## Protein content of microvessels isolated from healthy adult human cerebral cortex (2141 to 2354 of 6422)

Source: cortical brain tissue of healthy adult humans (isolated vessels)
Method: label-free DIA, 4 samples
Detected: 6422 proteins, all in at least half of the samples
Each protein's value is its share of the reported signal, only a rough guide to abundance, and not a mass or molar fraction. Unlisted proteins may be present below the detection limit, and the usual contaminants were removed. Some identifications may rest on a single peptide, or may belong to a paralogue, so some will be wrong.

Rank	Gene	Accession	Protein name	Abundance (ppm)
2141	PPIH	O43447	Peptidyl-prolyl cis-trans isomerase H	45
2142	COPS5	Q92905	COP9 signalosome complex subunit 5	45
2143	HMGN2/HMGN3	P05204	Non-histone chromosomal protein HMG-17	45
2144	RAB8B	Q92930	Ras-related protein Rab-8B	45
2145	VPS4B	O75351	Vacuolar protein sorting-associated protein 4B	44
2146	NUDT16L1	Q9BRJ7	Tudor-interacting repair regulator protein	44
2147	TEX10	Q9NXF1	Testis-expressed protein 10	44
2148	ARPC5	O15511	Actin-related protein 2/3 complex subunit 5	44
2149	SRSF10	O75494	Serine/arginine-rich splicing factor 10	44
2150	CD55	P08174	Complement decay-accelerating factor	44
2151	RECK	O95980	Reversion-inducing cysteine-rich protein with Kazal motifs	44
2152	MYBBP1A	Q9BQG0	Myb-binding protein 1A	44
2153	ACTL6A	O96019	Actin-like protein 6A	44
2154	SEC13	P55735	Protein SEC13 homolog	44
2155	DERL1	Q9BUN8	Derlin-1	44
2156	MACF1	Q9UPN3	Microtubule-actin cross-linking factor 1, isoforms 1/2/3/4/5	44
2157	PTGS1	P23219	Prostaglandin G/H synthase 1	44
2158	MAP6	Q96JE9	Microtubule-associated protein 6	44
2159	IPO5	O00410	Importin-5	44
2160	ACAT2	Q9BWD1	Acetyl-CoA acetyltransferase, cytosolic	44
2161	DBN1	Q16643	Drebrin	44
2162	CLIP2	Q9UDT6	CAP-Gly domain-containing linker protein 2	44
2163	PPP1R12A	O14974	Protein phosphatase 1 regulatory subunit 12A	44
2164	PPM1H	Q9ULR3	Protein phosphatase 1H	44
2165	CPSF3	Q9UKF6	Cleavage and polyadenylation specificity factor subunit 3	44
2166	PPP3CB	P16298	Serine/threonine-protein phosphatase 2B catalytic subunit beta isoform	44
2167	PGM1	P36871	Phosphoglucomutase-1	44
2168	PSAT1	Q9Y617	Phosphoserine aminotransferase	44
2169	MTA2	O94776	Metastasis-associated protein MTA2	44
2170	ADARB1	P78563	Double-stranded RNA-specific editase 1	44
2171	WASHC4	Q2M389	WASH complex subunit 4	44
2172	CAP2	P40123	Adenylyl cyclase-associated protein 2	44
2173	MYH10	P35580	Myosin-10	43
2174	SLC25A25	Q6KCM7	Mitochondrial adenyl nucleotide antiporter SLC25A25	43
2175	ITGB3	P05106	Integrin beta-3	43
2176	MICOS13	Q5XKP0	MICOS complex subunit MIC13	43
2177	LINGO1	Q96FE5	Leucine-rich repeat and immunoglobulin-like domain-containing nogo receptor-interacting protein 1	43
2178	FOLR2	P14207	Folate receptor beta	43
2179	ECE1	P42892	Endothelin-converting enzyme 1	43
2180	MADD	Q8WXG6	MAP kinase-activating death domain protein	43
2181	EXOC6B	Q9Y2D4	Exocyst complex component 6B	43
2182	FAM162B	Q5T6X4	Protein FAM162B	43
2183	HCFC1	P51610	Host cell factor 1	43
2184	TMEM214	Q6NUQ4	Transmembrane protein 214	43
2185	BZW2	Q9Y6E2	eIF5-mimic protein 1	43
2186	CD40	P25942	Tumor necrosis factor receptor superfamily member 5	43
2187	EIF5	P55010	Eukaryotic translation initiation factor 5	43
2188	PORCN	Q9H237	Protein-serine O-palmitoleoyltransferase porcupine	43
2189	TRAPPC4	Q9Y296	Trafficking protein particle complex subunit 4	43
2190	ROCK1	Q13464	Rho-associated protein kinase 1	43
2191	RAB8A	P61006	Ras-related protein Rab-8A	43
2192	TOMM40L	Q969M1	Mitochondrial import receptor subunit TOM40B	43
2193	IFNGR1	P15260	Interferon gamma receptor 1	43
2194	COQ3	Q9NZJ6	Ubiquinone biosynthesis O-methyltransferase, mitochondrial	43
2195	COX6C	P09669	Cytochrome c oxidase subunit 6C	43
2196	UCHL5	Q9Y5K5	Ubiquitin carboxyl-terminal hydrolase isozyme L5	43
2197	ITGB2	P05107	Integrin beta-2	43
2198	FLII	Q13045	Protein flightless-1 homolog	43
2199	SAP30L	Q9HAJ7	Histone deacetylase complex subunit SAP30L	43
2200	ATP6AP2	O75787	Renin receptor	43
2201	GSDMA	Q96QA5	Gasdermin-A	43
2202	ELOVL5	Q9NYP7	Very long chain fatty acid elongase 5	43
2203	VTN	P04004	Vitronectin	43
2204	RPL24	P83731	Large ribosomal subunit protein eL24	42
2205	PIGO	Q8TEQ8	GPI ethanolamine phosphate transferase 3, catalytic subunit	42
2206	OXR1	Q8N573	Oxidation resistance protein 1	42
2207	ACO1	P21399	Cytoplasmic aconitate hydratase	42
2208	GYG1	P46976	Glycogenin-1	42
2209	ARPC1B	O15143	Actin-related protein 2/3 complex subunit 1B	42
2210	FKBP3	Q00688	Peptidyl-prolyl cis-trans isomerase FKBP3	42
2211	ITPR3	Q14573	Inositol 1,4,5-trisphosphate-gated calcium channel ITPR3	42
2212	NARS1	O43776	Asparagine--tRNA ligase, cytoplasmic	42
2213	PDK3	Q15120	[Pyruvate dehydrogenase (acetyl-transferring)] kinase isozyme 3, mitochondrial	42
2214	NECAP1	Q8NC96	Adaptin ear-binding coat-associated protein 1	42
2215	NCBP1	Q09161	Nuclear cap-binding protein subunit 1	42
2216	ELOVL1	Q9BW60	Very long chain fatty acid elongase 1	42
2217	CLIC2	O15247	Chloride intracellular channel protein 2	42
2218	MIA3	Q5JRA6	Transport and Golgi organization protein 1 homolog	42
2219	RRBP1	Q9P2E9	Ribosome-binding protein 1	42
2220	VPS41	P49754	Vacuolar protein sorting-associated protein 41 homolog	42
2221	TERF2IP	Q9NYB0	Telomeric repeat-binding factor 2-interacting protein 1	42
2222	TUBAL3	A6NHL2	Tubulin alpha chain-like 3	42
2223	SULT1A1	P50225	Sulfotransferase 1A1	41
2224	NAXE	Q8NCW5	NAD(P)H-hydrate epimerase	41
2225	ATL2	Q8NHH9	Atlastin-2	41
2226	TXNRD2	Q9NNW7	Thioredoxin reductase 2, mitochondrial	41
2227	CTCF	P49711	Transcriptional repressor CTCF	41
2228	LRPAP1	P30533	Alpha-2-macroglobulin receptor-associated protein	41
2229	GGH	Q92820	Gamma-glutamyl hydrolase	41
2230	MPC2	O95563	Mitochondrial pyruvate carrier 2	41
2231	PSMB2	P49721	Proteasome subunit beta type-2	41
2232	NRCAM	Q92823	Neuronal cell adhesion molecule	41
2233	NRGN	Q92686	Neurogranin	41
2234	AIMP1	Q12904	Aminoacyl tRNA synthase complex-interacting multifunctional protein 1	41
2235	FABP3	P05413	Fatty acid-binding protein, heart	41
2236	HARS1	P12081	Histidine--tRNA ligase, cytoplasmic	41
2237	DBT	P11182	Lipoamide acyltransferase component of branched-chain alpha-keto acid dehydrogenase complex, mitochondrial	41
2238	DCTN5	Q9BTE1	Dynactin subunit 5	41
2239	POLR2B	P30876	DNA-directed RNA polymerase II subunit RPB2	41
2240	MYO5A	Q9Y4I1	Unconventional myosin-Va	41
2241	PEX11B	O96011	Peroxisomal membrane protein 11B	41
2242	CNRIP1	Q96F85	CB1 cannabinoid receptor-interacting protein 1	41
2243	CRELD1	Q96HD1	Protein disulfide isomerase CRELD1	41
2244	SURF1	Q15526	Surfeit locus protein 1	41
2245	FBLN5	Q9UBX5	Fibulin-5	41
2246	TMEM68	Q96MH6	DGAT1/2-independent enzyme synthesizing storage lipids	41
2247	PTK2	Q05397	Focal adhesion kinase 1	40
2248	CERS4	Q9HA82	Ceramide synthase 4	40
2249	NSFL1C	Q9UNZ2	NSFL1 cofactor p47	40
2250	SLMAP	Q14BN4	Sarcolemmal membrane-associated protein	40
2251	FA2H	Q7L5A8	Fatty acid 2-hydroxylase	40
2252	SERPINA12	Q8IW75	Serpin A12	40
2253	PSMD12	O00232	26S proteasome non-ATPase regulatory subunit 12	40
2254	ITCH	Q96J02	E3 ubiquitin-protein ligase Itchy homolog	40
2255	PSMB7	Q99436	Proteasome subunit beta type-7	40
2256	KYAT1	Q16773	Kynurenine--oxoglutarate transaminase 1	40
2257	GDPD1	Q8N9F7	Lysophospholipase D GDPD1	40
2258	TRPV2	Q9Y5S1	Transient receptor potential cation channel subfamily V member 2	40
2259	ALAD	P13716	Delta-aminolevulinic acid dehydratase	40
2260	NUDC	Q9Y266	Nuclear migration protein nudC	40
2261	STX3	Q13277	Syntaxin-3	40
2262	THOC1	Q96FV9	THO complex subunit 1	40
2263	GOSR2	O14653	Golgi SNAP receptor complex member 2	40
2264	PTGR1	Q14914	Prostaglandin reductase 1	40
2265	PSMD5	Q16401	26S proteasome non-ATPase regulatory subunit 5	40
2266	WDR26	Q9H7D7	WD repeat-containing protein 26	40
2267	CSTF1	Q05048	Cleavage stimulation factor subunit 1	40
2268	MEAF6	Q9HAF1	Chromatin modification-related protein MEAF6	40
2269	SLCO1A2	P46721	Solute carrier organic anion transporter family member 1A2	40
2270	SNX1	Q13596	Sorting nexin-1	40
2271	SPRYD7	Q5W111	SPRY domain-containing protein 7	40
2272	SLC66A2	Q8N2U9	Solute carrier family 66 member 2	40
2273	BCL2L13	Q9BXK5	Bcl-2-like protein 13	40
2274	SARS2	Q9NP81	Serine--tRNA ligase, mitochondrial	40
2275	CNPY3	Q9BT09	Protein canopy homolog 3	40
2276	CLINT1	Q14677	Clathrin interactor 1	40
2277	MACROD1	Q9BQ69	ADP-ribose glycohydrolase MACROD1	40
2278	EIF3I	Q13347	Eukaryotic translation initiation factor 3 subunit I	40
2279	DNAJC6	O75061	Auxilin	40
2280	EIF4A1	P60842	Eukaryotic initiation factor 4A-I	40
2281	GOLGA7	Q7Z5G4	Golgin subfamily A member 7	40
2282	GNPDA1	P46926	Glucosamine-6-phosphate deaminase 1	40
2283	COPS3	Q9UNS2	COP9 signalosome complex subunit 3	40
2284	NME1	P15531	Nucleoside diphosphate kinase A	40
2285	VPS4A	Q9UN37	Vacuolar protein sorting-associated protein 4A	40
2286	TBL2	Q9Y4P3	Transducin beta-like protein 2	40
2287	CTSC	P53634	Dipeptidyl peptidase 1	40
2288	NMNAT1	Q9HAN9	Nicotinamide/nicotinic acid mononucleotide adenylyltransferase 1	39
2289	NLRX1	Q86UT6	NLR family member X1	39
2290	ELAPOR2	A8MWY0	Endosome/lysosome-associated apoptosis and autophagy regulator family member 2	39
2291	PAK1	Q13153	Serine/threonine-protein kinase PAK 1	39
2292	SEPTIN6	Q14141	Septin-6	39
2293	EMG1	Q92979	Ribosomal RNA small subunit methyltransferase NEP1	39
2294	LPCAT1	Q8NF37	Lysophosphatidylcholine acyltransferase 1	39
2295	UPF1	Q92900	Regulator of nonsense transcripts 1	39
2296	EIF2S2	P20042	Eukaryotic translation initiation factor 2 subunit 2	39
2297	MAP1S	Q66K74	Microtubule-associated protein 1S	39
2298	SLC39A11	Q8N1S5	Zinc transporter ZIP11	39
2299	COPS2	P61201	COP9 signalosome complex subunit 2	39
2300	UBE2V2	Q15819	Ubiquitin-conjugating enzyme E2 variant 2	39
2301	MX1	P20591	Interferon-induced GTP-binding protein Mx1	39
2302	CES1	P23141	Liver carboxylesterase 1	39
2303	ITM2B	Q9Y287	Integral membrane protein 2B	39
2304	SF3B6	Q9Y3B4	Splicing factor 3B subunit 6	39
2305	RTRAF	Q9Y224	RNA transcription, translation and transport factor protein	39
2306	DNAJB1	P25685	DnaJ homolog subfamily B member 1	39
2307	FUBP1	Q96AE4	Far upstream element-binding protein 1	39
2308	CD109	Q6YHK3	CD109 antigen	39
2309	BUB3	O43684	Mitotic checkpoint protein BUB3	39
2310	CCDC124	Q96CT7	Coiled-coil domain-containing protein 124	39
2311	COQ6	Q9Y2Z9	Ubiquinone biosynthesis monooxygenase COQ6, mitochondrial	39
2312	TJP2	Q9UDY2	Tight junction protein 2	39
2313	SLIRP	Q9GZT3	SRA stem-loop-interacting RNA-binding protein, mitochondrial	39
2314	IDE	P14735	Insulin-degrading enzyme	39
2315	PALLD	Q8WX93	Palladin	39
2316	DPY19L1	Q2PZI1	Protein C-mannosyl-transferase DPY19L1	39
2317	TIMM29	Q9BSF4	Mitochondrial import inner membrane translocase subunit Tim29	39
2318	SEC24C	P53992	Protein transport protein Sec24C	39
2319	BCAS1	O75363	Breast carcinoma-amplified sequence 1	38
2320	PRPF40A	O75400	Pre-mRNA-processing factor 40 homolog A	38
2321	USP12	O75317	Ubiquitin carboxyl-terminal hydrolase 12	38
2322	PAXBP1	Q9Y5B6	PAX3- and PAX7-binding protein 1	38
2323	HDGF	P51858	Hepatoma-derived growth factor	38
2324	CHL1	O00533	Neural cell adhesion molecule L1-like protein	38
2325	GARS1	P41250	Glycine--tRNA ligase	38
2326	REXO2	Q9Y3B8	Oligoribonuclease, mitochondrial	38
2327	PTPN11	Q06124	Tyrosine-protein phosphatase non-receptor type 11	38
2328	ASS1	P00966	Argininosuccinate synthase	38
2329	PQBP1	O60828	Polyglutamine-binding protein 1	38
2330	SLC37A4	O43826	Glucose-6-phosphate exchanger SLC37A4	38
2331	IGSF21	Q96ID5	Immunoglobulin superfamily member 21	38
2332	PLXNA2	O75051	Plexin-A2	38
2333	KHDRBS2	Q5VWX1	KH domain-containing, RNA-binding, signal transduction-associated protein 2	38
2334	GDA	Q9Y2T3	Guanine deaminase	38
2335	ATP4A	P20648	Potassium-transporting ATPase alpha chain 1	38
2336	ELMOD2	Q8IZ81	ELMO domain-containing protein 2	38
2337	GCA	P28676	Grancalcin	38
2338	TBL3	Q12788	Transducin beta-like protein 3	38
2339	CDC42BPB	Q9Y5S2	Serine/threonine-protein kinase MRCK beta	38
2340	WDR36	Q8NI36	WD repeat-containing protein 36	38
2341	PLRG1	O43660	Pleiotropic regulator 1	38
2342	PDXP	Q96GD0	Chronophin	38
2343	G3BP2	Q9UN86	Ras GTPase-activating protein-binding protein 2	38
2344	SFXN5	Q8TD22	Sideroflexin-5	38
2345	VAC14	Q08AM6	Protein VAC14 homolog	37
2346	TMEM209	Q96SK2	Transmembrane protein 209	37
2347	ADAM17	P78536	Disintegrin and metalloproteinase domain-containing protein 17	37
2348	ATP5MG	O75964	ATP synthase F(0) complex subunit g, mitochondrial	37
2349	RFC4	P35249	Replication factor C subunit 4	37
2350	ADAP1	O75689	Arf-GAP with dual PH domain-containing protein 1	37
2351	AP3M2	P53677	AP-3 complex subunit mu-2	37
2352	ROCK2	O75116	Rho-associated protein kinase 2	37
2353	PRODH	O43272	Proline dehydrogenase 1, mitochondrial	37
2354	AGL	P35573	Glycogen debranching enzyme	37